== Saccharomyces cerevisiae PHO89 (Phosphate permease PHO89) ==

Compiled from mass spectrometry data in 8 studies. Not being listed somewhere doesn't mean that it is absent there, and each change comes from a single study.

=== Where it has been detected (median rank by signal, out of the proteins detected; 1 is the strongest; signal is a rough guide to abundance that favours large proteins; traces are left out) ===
  cultured cells; #2100 of 4300 (4 studies, 1500 to 2900)

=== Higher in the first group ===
  Saccharomyces cerevisiae BY4741 cells; 2 h glycerol at 37°C vs glucose, wild type: 5.3-fold (n=4)
  vacuoles isolated from Saccharomyces cerevisiae cells; vps1 deletion vs wild type: quantified only in vps1 deletion (n=3)

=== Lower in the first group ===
  glucose-limited chemostat cultures of Saccharomyces cerevisiae CEN.PK113-7D; two-compartment scale-down system with glucose gradients vs single well-mixed chemostat: 1.7-fold (n=18)
  exponentially growing Saccharomyces cerevisiae W303 cells in YEPD medium at 25 °C; ubc4 deletion vs wild type: 1.9-fold (n=3)